Polar metabolites in wild-type mouse hindbrain at postnatal day 15 (positive-mode LC-MS)

Whole hindbrains, comprising pons, medulla and cerebellum, were taken from 15-day-old wild-type C57BL/6N mice and homogenized for untargeted metabolomics. These animals are the controls for the twitcher mouse, a model of Krabbe disease that lacks the lysosomal enzyme galactosylceramidase. At this age myelination in the hindbrain is well under way.

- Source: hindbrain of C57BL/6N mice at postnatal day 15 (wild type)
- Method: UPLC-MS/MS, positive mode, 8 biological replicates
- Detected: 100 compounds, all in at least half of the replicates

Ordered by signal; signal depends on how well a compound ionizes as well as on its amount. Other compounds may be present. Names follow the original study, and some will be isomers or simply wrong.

- Creatine
- Choline
- Glutamine
- Glutamic acid
- Leucine
- Phenylalanine
- Nicotinamide
- Isoleucine
- Valine
- Proline
- Tyrosine
- Phosphocholine
- Tryptophan
- Methionine
- N-Acetylaspartylglutamic acid
- Glutathione disulfide
- Carnitine
- Xanthine
- Spermidine
- CAR 2:0
- Threonine
- Glutathione
- Pantothenic acid
- Arginine
- Glycerophosphocholine
- Lysine
- Guanosine
- 3-Dehydrocarnitine (tentative)
- Cytidine
- 5-Aminovaleric acid
- LPE 22:6 (tentative)
- N-Acetylneuraminic acid
- gamma-Glutamylglutamic acid
- Betaine
- AMP
- LPE 20:4 (tentative)
- 4-Guanidinobutanoic acid
- LPC 16:0
- Spermine
- Creatinine
- Pipecolic acid
- Adenosine
- Cysteine-glutathione disulfide
- gamma-Glutamylglutamine
- Citrulline
- Argininosuccinic acid
- C-Glycosyltryptophan (tentative)
- LPC 18:1 (tentative)
- CAR 3:0
- CMP
- CDP-choline
- 5'-Methylthioadenosine
- N-Acetylglutamic acid
- Pyridoxal
- CDP-ethanolamine
- Deoxycarnitine
- LPC 18:1
- LPC 18:0
- Hydroxybutyrylcarnitine (tentative)
- 3-Hydroxyisovalerylcarnitine
- N-Acetylglutamine
- Glutamic acid 5-methyl ester
- 2'-AMP
- LPC 16:0 (tentative)
- Pyroglutamine (tentative)
- Isovalerylcarnitine
- LPE 18:0
- Pro-Hyp-Pro
- Homocitrulline
- Ophthalmic acid
- 1-Methylimidazoleacetic acid
- Isobutyrylcarnitine
- CAR 5:0
- N6-Acetyllysine
- CAR 4:0
- LPE 16:0 (tentative)	detected in 7 of 8
- GMP
- LPC 20:4 (tentative)
- LPE 22:5 (tentative)	detected in 7 of 8
- gamma-Glutamylleucine
- ADMA or SDMA
- Ergothioneine
- N-delta-Acetylornithine (tentative)
- Glycylleucine
- LPC 22:6 (tentative)	detected in 6 of 8
- Riboflavin
- 1-Methyladenosine
- gamma-Glutamylthreonine (tentative)
- CAR 16:0	detected in 5 of 8
- gamma-Glutamylphenylalanine	detected in 7 of 8
- N6-Methyladenosine
- Serylleucine	detected in 7 of 8
- LPC 16:1 (tentative)	detected in 6 of 8
- gamma-Glutamyltyrosine
- Phosphopantetheine	detected in 7 of 8
- LPE 18:2 (tentative)	detected in 4 of 8
- Xanthosine	detected in 4 of 8
- Stachydrine	detected in 4 of 8
- Succinylcarnitine	detected in 5 of 8
- NAD+	detected in 5 of 8

Creatine, choline, glutamine and glutamate lead the list, as expected for brain tissue with high energy buffering and glutamatergic activity. N-acetylaspartylglutamate, a neuropeptide largely confined to the nervous system, is also among the more intense signals.